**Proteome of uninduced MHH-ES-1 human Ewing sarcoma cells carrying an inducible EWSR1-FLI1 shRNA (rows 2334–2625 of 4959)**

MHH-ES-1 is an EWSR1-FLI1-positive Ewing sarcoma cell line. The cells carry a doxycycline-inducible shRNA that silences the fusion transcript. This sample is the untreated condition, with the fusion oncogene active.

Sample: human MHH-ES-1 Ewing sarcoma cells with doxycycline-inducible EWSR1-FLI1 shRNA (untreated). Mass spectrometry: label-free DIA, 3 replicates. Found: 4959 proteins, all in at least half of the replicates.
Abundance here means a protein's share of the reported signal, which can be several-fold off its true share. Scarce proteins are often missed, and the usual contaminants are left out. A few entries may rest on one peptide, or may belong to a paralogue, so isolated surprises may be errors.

WD repeat-containing protein 70 (WDR70): 38 ppm; N-terminal Xaa-Pro-Lys N-methyltransferase 1 (NTMT1): 38 ppm; HLA class I histocompatibility antigen, A alpha chain (HLA-A): 38 ppm; DNA-directed RNA polymerase II subunit RPB3 (POLR2C): 38 ppm; Desmoplakin (DSP): 38 ppm; Polypyrimidine tract-binding protein 3 (PTBP3): 38 ppm; Signal peptidase complex subunit 3 (SPCS3): 38 ppm; Inositol 1,4,5-trisphosphate-gated calcium channel ITPR3 (ITPR3): 38 ppm; Kinesin light chain 2 (KLC2): 38 ppm; Histone-arginine methyltransferase CARM1 (CARM1): 38 ppm; Integrator complex subunit 1 (INTS1): 38 ppm; OCIA domain-containing protein 1 (OCIAD1): 38 ppm; 26S proteasome non-ATPase regulatory subunit 9 (PSMD9): 38 ppm; SUN domain-containing protein 1 (SUN1): 38 ppm; Glucosamine 6-phosphate N-acetyltransferase (GNPNAT1): 38 ppm.
ADP-ribose glycohydrolase MACROD1 (MACROD1): 38 ppm; Transformation/transcription domain-associated protein (TRRAP): 38 ppm; Protein LTV1 homolog (LTV1): 38 ppm; Ribose-phosphate pyrophosphokinase 2 (PRPS2): 38 ppm; Haloacid dehalogenase-like hydrolase domain-containing 5 (HDHD5): 38 ppm; Guanine nucleotide-binding protein subunit alpha-11 (GNA11): 38 ppm; WD repeat-containing protein 26 (WDR26): 38 ppm; Centromere protein F (CENPF): 38 ppm; SUN domain-containing protein 2 (SUN2): 38 ppm; Small nuclear ribonucleoprotein-associated proteins B and B' (SNRPB): 38 ppm; Cytoplasmic 60S subunit biogenesis factor ZNF622 (ZNF622): 38 ppm; Glucosamine-6-phosphate deaminase 1 (GNPDA1): 38 ppm; Transducin beta-like protein 2 (TBL2): 38 ppm; Sterol O-acyltransferase 1 (SOAT1): 38 ppm; Sorcin (SRI): 38 ppm.
Striatin (STRN): 38 ppm; Uracil-DNA glycosylase (UNG): 37 ppm; Survival of motor neuron-related-splicing factor 30 (SMNDC1): 37 ppm; Protein-lysine 6-oxidase (LOX): 37 ppm; G patch domain-containing protein 8 (GPATCH8): 37 ppm; RNA-binding protein 12B (RBM12B): 37 ppm; Membrane-bound acylglycerophosphatidylinositol O-acyltransferase MBOAT7 (MBOAT7): 37 ppm; Sideroflexin-3 (SFXN3): 37 ppm; FK506-binding protein 15 (FKBP15): 37 ppm; Large ribosomal subunit protein bL21m (MRPL21): 37 ppm; Dynactin subunit 3 (DCTN3): 37 ppm; Nucleoporin NUP188 (NUP188): 37 ppm; GA-binding protein alpha chain (GABPA): 37 ppm; Transmembrane protein 126A (TMEM126A): 37 ppm; Signal peptidase complex catalytic subunit SEC11A (SEC11A): 37 ppm.
Acyl-CoA (8-3)-desaturase (FADS1): 37 ppm; Hemicentin-1 (HMCN1): 37 ppm; NADH dehydrogenase [ubiquinone] iron-sulfur protein 7, mitochondrial (NDUFS7): 37 ppm; Mitochondrial disaggregase (CLPB): 37 ppm; Lysosomal alpha-mannosidase (MAN2B1): 37 ppm; FERM, ARHGEF and pleckstrin domain-containing protein 1 (FARP1): 37 ppm; Transcription initiation factor IIB (GTF2B): 37 ppm; UBX domain-containing protein 7 (UBXN7): 37 ppm; TBC1 domain family member 15 (TBC1D15): 37 ppm; Intermembrane lipid transfer protein VPS13A (VPS13A): 37 ppm; Probable ATP-dependent RNA helicase DDX20 (DDX20): 37 ppm; ATP-binding cassette sub-family F member 3 (ABCF3): 37 ppm; RNA polymerase-associated protein RTF1 homolog (RTF1): 37 ppm; Dimethyladenosine transferase 2, mitochondrial (TFB2M): 37 ppm; E3 ubiquitin-protein ligase RBBP6 (RBBP6): 37 ppm.
Armadillo repeat-containing protein 6 (ARMC6): 37 ppm; RNA-binding protein NOB1 (NOB1): 36 ppm; Programmed cell death protein 5 (PDCD5): 36 ppm; Sentrin-specific protease 3 (SENP3): 36 ppm; C-terminal-binding protein 2 (CTBP2): 36 ppm; Prefoldin subunit 4 (PFDN4): 36 ppm; NADH dehydrogenase [ubiquinone] 1 beta subcomplex subunit 10 (NDUFB10): 36 ppm; ATP-dependent RNA helicase DHX29 (DHX29): 36 ppm; Cytochrome c oxidase subunit 6C (COX6C): 36 ppm; Serine/threonine-protein phosphatase 6 regulatory subunit 1 (PPP6R1): 36 ppm; Transmembrane protein 205 (TMEM205): 36 ppm; Alpha-mannosidase 2 (MAN2A1): 36 ppm; Polynucleotide 5'-hydroxyl-kinase NOL9 (NOL9): 36 ppm; Mixed lineage kinase domain-like protein (MLKL): 36 ppm; Rho-associated protein kinase 2 (ROCK2): 36 ppm.
COP9 signalosome complex subunit 7b (COPS7B): 36 ppm; Caspase-3 (CASP3): 36 ppm; Myoferlin (MYOF): 36 ppm; Mannose-P-dolichol utilization defect 1 protein (MPDU1): 36 ppm; Condensin-2 complex subunit G2 (NCAPG2): 36 ppm; DNA fragmentation factor subunit alpha (DFFA): 36 ppm; NADH dehydrogenase [ubiquinone] 1 alpha subcomplex subunit 13 (NDUFA13): 36 ppm; tRNA (guanine(27)-N(2))-dimethyltransferase (TRMT1L): 36 ppm; Ester hydrolase C11orf54 (C11orf54): 36 ppm; Exosome complex component RRP42 (EXOSC7): 36 ppm; Caspase-7 (CASP7): 36 ppm; NAD kinase 2, mitochondrial (NADK2): 36 ppm; Msx2-interacting protein (SPEN): 35 ppm; Calcium load-activated calcium channel (TMCO1): 35 ppm; Acyl-protein thioesterase 1 (LYPLA1): 35 ppm.
Ankyrin-3 (ANK3): 35 ppm; Protein AHNAK2 (AHNAK2): 35 ppm; Protein VAC14 homolog (VAC14): 35 ppm; NADH dehydrogenase [ubiquinone] 1 beta subcomplex subunit 9 (NDUFB9): 35 ppm; Ribosome-recycling factor, mitochondrial (MRRF): 35 ppm; Nucleolar complex protein 4 homolog (NOC4L): 35 ppm; Ribosomal protein S6 kinase alpha-3 (RPS6KA3): 35 ppm; Mothers against decapentaplegic homolog 4 (SMAD4): 35 ppm; Ribosomal RNA small subunit methyltransferase NEP1 (EMG1): 35 ppm; Ribosome biogenesis protein NOP53 (NOP53): 35 ppm; Ubiquitin carboxyl-terminal hydrolase 4 (USP4): 35 ppm; Protein canopy homolog 2 (CNPY2): 35 ppm; SH3 domain-containing kinase-binding protein 1 (SH3KBP1): 35 ppm; Large ribosomal subunit protein mL49 (MRPL49): 35 ppm; Phosphomannomutase 2 (PMM2): 35 ppm.
Small ribosomal subunit protein uS5m (MRPS5): 35 ppm; RalBP1-associated Eps domain-containing protein 1 (REPS1): 35 ppm; Acetyl-CoA carboxylase 1 (ACACA): 35 ppm; Transmembrane protein 43 (TMEM43): 35 ppm; Cytosolic 5'-nucleotidase 3A (NT5C3A): 35 ppm; WD repeat-containing protein 74 (WDR74): 35 ppm; ESF1 homolog (ESF1): 35 ppm; Guanylate-binding protein 1 (GBP1): 35 ppm; MMS19 nucleotide excision repair protein homolog (MMS19): 35 ppm; Small ribosomal subunit protein uS7m (MRPS7): 35 ppm; pre-mRNA 3' end processing protein WDR33 (WDR33): 35 ppm; ARF GTPase-activating protein GIT1 (GIT1): 35 ppm; DNA polymerase epsilon subunit 3 (POLE3): 35 ppm; KIF-binding protein (KIFBP): 35 ppm; Small ribosomal subunit protein bS16m (MRPS16): 34 ppm.
DNA-directed RNA polymerase I subunit RPA34 (POLR1G): 34 ppm; Protein PBDC1 (PBDC1): 34 ppm; COP9 signalosome complex subunit 7a (COPS7A): 34 ppm; Chromatin assembly factor 1 subunit A (CHAF1A): 34 ppm; Spectrin beta chain, non-erythrocytic 5 (SPTBN5): 34 ppm; BRI3-binding protein (BRI3BP): 34 ppm; Proteasome assembly chaperone 2 (PSMG2): 34 ppm; V-type proton ATPase subunit H (ATP6V1H): 34 ppm; YTH domain-containing protein 1 (YTHDC1): 34 ppm; Tripeptidyl-peptidase 1 (TPP1): 34 ppm; Ras-related protein Rab-11A (RAB11A): 34 ppm; Protein misato homolog 1 (MSTO1): 34 ppm; Mitofusin-1 (MFN1): 34 ppm; Ubiquitin-like-conjugating enzyme ATG3 (ATG3): 34 ppm; Zinc finger protein 593 (ZNF593): 34 ppm.
Angio-associated migratory cell protein (AAMP): 34 ppm; Shootin-1 (SHTN1): 34 ppm; RNA ligase 1 (RLIG1): 34 ppm; Discoidin domain-containing receptor 2 (DDR2): 34 ppm; Nicotinate-nucleotide pyrophosphorylase [carboxylating] (QPRT): 34 ppm; Bifunctional UDP-N-acetylglucosamine 2-epimerase/N-acetylmannosamine kinase (GNE): 34 ppm; Glutamate--cysteine ligase catalytic subunit (GCLC): 34 ppm; Coiled-coil domain-containing protein 22 (CCDC22): 34 ppm; Intraflagellar transport protein 122 homolog (IFT122): 34 ppm; CD166 antigen (ALCAM): 34 ppm; Unconventional myosin-Vc (MYO5C): 34 ppm; U3 small nucleolar RNA-interacting protein 2 (RRP9): 34 ppm; Phosphatidylinositol 4-phosphate 3-kinase C2 domain-containing subunit alpha (PIK3C2A): 34 ppm; CCR4-NOT transcription complex subunit 2 (CNOT2): 34 ppm; Chloride channel CLIC-like protein 1 (CLCC1): 34 ppm.
Intersectin-1 (ITSN1): 33 ppm; PEST proteolytic signal-containing nuclear protein (PCNP): 33 ppm; Reticulon-1 (RTN1): 33 ppm; Large ribosomal subunit protein bL12m (MRPL12): 33 ppm; Mitofusin-2 (MFN2): 33 ppm; Rab11 family-interacting protein 1 (RAB11FIP1): 33 ppm; Alpha-actinin-2 (ACTN2): 33 ppm; ATP synthase F(0) complex subunit e, mitochondrial (ATP5ME): 33 ppm; Fibrillin-2 (FBN2): 33 ppm; Spermatogenesis-associated serine-rich protein 2 (SPATS2): 33 ppm; Antigen peptide transporter 1 (TAP1): 33 ppm; GPI-anchor transamidase component PIGT (PIGT): 33 ppm; Nuclear cap-binding protein subunit 3 (NCBP3): 33 ppm; N-acetyltransferase ESCO1 (ESCO1): 33 ppm; Exosome complex component RRP43 (EXOSC8): 33 ppm.
High mobility group protein HMGI-C (HMGA2): 33 ppm; Protein PRRC1 (PRRC1): 33 ppm; Charged multivesicular body protein 2a (CHMP2A): 33 ppm; Junctional adhesion molecule C (JAM3): 33 ppm; Armadillo repeat-containing X-linked protein 3 (ARMCX3): 33 ppm; Histidine--tRNA ligase, mitochondrial (HARS2): 33 ppm; Probable ATP-dependent RNA helicase DDX28 (DDX28): 33 ppm; U3 small nucleolar RNA-associated protein 18 homolog (UTP18): 33 ppm; Tricarboxylate transport protein, mitochondrial (SLC25A1): 33 ppm; Protein HGH1 homolog (HGH1): 33 ppm; ELKS/Rab6-interacting/CAST family member 1 (ERC1): 33 ppm; 3-oxoacyl-[acyl-carrier-protein] reductase (CBR4): 33 ppm; DNA polymerase delta subunit 3 (POLD3): 33 ppm; E1A-binding protein p400 (EP400): 33 ppm; Lipoamide acyltransferase component of branched-chain alpha-keto acid dehydrogenase complex, mitochondrial (DBT): 33 ppm.
RNA N(6)-adenosine-methyltransferase METTL16 (METTL16): 32 ppm; Threonine--tRNA ligase, mitochondrial (TARS2): 32 ppm; Dihydropyrimidinase-related protein 3 (DPYSL3): 32 ppm; Citron Rho-interacting kinase (CIT): 32 ppm; Rho GTPase-activating protein 35 (ARHGAP35): 32 ppm; Protein polybromo-1 (PBRM1): 32 ppm; N(G),N(G)-dimethylarginine dimethylaminohydrolase 1 (DDAH1): 32 ppm; 4'-phosphopantetheine phosphatase (PANK4): 32 ppm; NADH dehydrogenase [ubiquinone] flavoprotein 2, mitochondrial (NDUFV2): 32 ppm; Replication termination factor 2 (RTF2): 32 ppm; Zinc finger CCHC domain-containing protein 8 (ZCCHC8): 32 ppm; Protein FRG1 (FRG1): 32 ppm; Stathmin-2 (STMN2): 32 ppm; Probable arginine--tRNA ligase, mitochondrial (RARS2): 32 ppm; Tubulin-specific chaperone C (TBCC): 32 ppm.
Electrogenic aspartate/glutamate antiporter SLC25A13, mitochondrial (SLC25A13): 32 ppm; Endophilin-B1 (SH3GLB1): 32 ppm; G1/S-specific cyclin-D1 (CCND1): 32 ppm; Inosine-5'-monophosphate dehydrogenase 1 (IMPDH1): 32 ppm; Syntaxin-binding protein 2 (STXBP2): 32 ppm; Porphobilinogen deaminase (HMBS): 32 ppm; Oligoribonuclease, mitochondrial (REXO2): 32 ppm; Flotillin-2 (FLOT2): 32 ppm; Protein PML (PML): 32 ppm; FAD synthase (FLAD1): 32 ppm; GTP-binding protein 10 (GTPBP10): 32 ppm; Exocyst complex component 6 (EXOC6): 32 ppm; AT-rich interactive domain-containing protein 2 (ARID2): 32 ppm; Cofilin-2 (CFL2): 32 ppm; ER membrane protein complex subunit 3 (EMC3): 32 ppm.
DDB1- and CUL4-associated factor 13 (DCAF13): 32 ppm; Melanoma inhibitory activity protein 2 (MIA2): 32 ppm; Oxysterol-binding protein 2 (OSBP2): 32 ppm; Glutaryl-CoA dehydrogenase, mitochondrial (GCDH): 31 ppm; Serine/threonine-protein kinase RIO2 (RIOK2): 31 ppm; 26S proteasome non-ATPase regulatory subunit 5 (PSMD5): 31 ppm; ADP-ribosylation factor-like protein 6-interacting protein 1 (ARL6IP1): 31 ppm; Cadherin-11 (CDH11): 31 ppm; Serine/threonine-protein kinase MRCK beta (CDC42BPB): 31 ppm; Calcium-regulated heat-stable protein 1 (CARHSP1): 31 ppm; Programmed cell death protein 10 (PDCD10): 31 ppm; Inactive hydroxysteroid dehydrogenase-like protein 1 (HSDL1): 31 ppm; Platelet endothelial cell adhesion molecule (PECAM1): 31 ppm; Lysosomal acid glucosylceramidase (GBA1): 31 ppm; Mitochondrial chaperone BCS1 (BCS1L): 31 ppm.
Isovaleryl-CoA dehydrogenase, mitochondrial (IVD): 31 ppm; Endoglin (ENG): 31 ppm; CTP synthase 2 (CTPS2): 31 ppm; DNA-directed RNA polymerase III subunit RPC1 (POLR3A): 31 ppm; Peptidyl-prolyl cis-trans isomerase NIMA-interacting 4 (PIN4): 31 ppm; Damage-control phosphatase ARMT1 (ARMT1): 31 ppm; DNA-directed RNA polymerase I subunit RPA2 (POLR1B): 31 ppm; Peroxisomal bifunctional enzyme (EHHADH): 31 ppm; Sterol carrier protein 2 (SCP2): 31 ppm; Lysosome membrane protein 2 (SCARB2): 31 ppm; Mortality factor 4-like protein 1 (MORF4L1): 31 ppm; Guanylate-binding protein 5 (GBP5): 31 ppm; La-related protein 7 (LARP7): 31 ppm; Vacuolar protein sorting-associated protein 11 homolog (VPS11): 31 ppm; Adaptin ear-binding coat-associated protein 2 (NECAP2): 31 ppm.
DCC-interacting protein 13-alpha (APPL1): 31 ppm; Transcription factor 20 (TCF20): 31 ppm; Probable ATP-dependent RNA helicase DDX10 (DDX10): 31 ppm; Glutamine synthetase (GLUL): 31 ppm; Zinc finger and BTB domain-containing protein 11 (ZBTB11): 31 ppm; Putative phospholipase B-like 2 (PLBD2): 31 ppm; UBX domain-containing protein 6 (UBXN6): 31 ppm; General transcription factor 3C polypeptide 1 (GTF3C1): 31 ppm; Adenylyl cyclase-associated protein 2 (CAP2): 31 ppm; Adenylate kinase isoenzyme 1 (AK1): 31 ppm; Transmembrane emp24 domain-containing protein 7 (TMED7): 31 ppm; Sulfotransferase 1A1 (SULT1A1): 31 ppm; DCN1-like protein 5 (DCUN1D5): 31 ppm; Cytochrome b-c1 complex subunit 8 (UQCRQ): 31 ppm; WD repeat-containing protein 44 (WDR44): 31 ppm.
Mannose-1-phosphate guanylyltransferase catalytic subunit beta (GMPPB): 30 ppm; Protein SCAF11 (SCAF11): 30 ppm; ATP-dependent DNA/RNA helicase DHX36 (DHX36): 30 ppm; Eukaryotic translation initiation factor 2D (EIF2D): 30 ppm; Metaxin-2 (MTX2): 30 ppm; Caveolin-2 (CAV2): 30 ppm; Transmembrane protein 70, mitochondrial (TMEM70): 30 ppm; RUN and FYVE domain-containing protein 1 (RUFY1): 30 ppm; Signal transducing adapter molecule 2 (STAM2): 30 ppm; Vacuolar protein sorting-associated protein 4A (VPS4A): 30 ppm; ERI1 exoribonuclease 3 (ERI3): 30 ppm; Phosphatidylinositol 4,5-bisphosphate 3-kinase catalytic subunit delta isoform (PIK3CD): 30 ppm; Conserved oligomeric Golgi complex subunit 7 (COG7): 30 ppm; Protein LLP homolog (LLPH): 30 ppm; RNA-binding protein 5 (RBM5): 30 ppm.
Ras-related protein Ral-A (RALA): 30 ppm; Translation initiation factor eIF2B subunit beta (EIF2B2): 30 ppm; Cytochrome b-c1 complex subunit 9 (UQCR10): 30 ppm; Dipeptidyl peptidase 9 (DPP9): 30 ppm; Rho guanine nucleotide exchange factor 6 (ARHGEF6): 30 ppm; G-patch domain and KOW motifs-containing protein (GPKOW): 30 ppm; Large ribosomal subunit protein eL37 (RPL37): 30 ppm; Thioredoxin domain-containing protein 17 (TXNDC17): 30 ppm; Large ribosomal subunit protein uL14m (MRPL14): 30 ppm; Protein CASC3 (CASC3): 30 ppm; Surfeit locus protein 6 (SURF6): 30 ppm; Nucleoporin NDC1 (NDC1): 30 ppm; Nuclear factor NF-kappa-B p100 subunit (NFKB2): 30 ppm; DNA polymerase alpha subunit B (POLA2): 30 ppm; Ninein (NIN): 30 ppm.
Ubiquitin-protein ligase E3C (UBE3C): 30 ppm; Signal peptidase complex subunit 1 (SPCS1): 30 ppm; Vacuolar protein-sorting-associated protein 36 (VPS36): 30 ppm; N-acetylgalactosaminyltransferase 7 (GALNT7): 30 ppm; Rho-related GTP-binding protein RhoB (RHOB): 30 ppm; Beta-centractin (ACTR1B): 30 ppm; Formin-binding protein 1-like (FNBP1L): 30 ppm.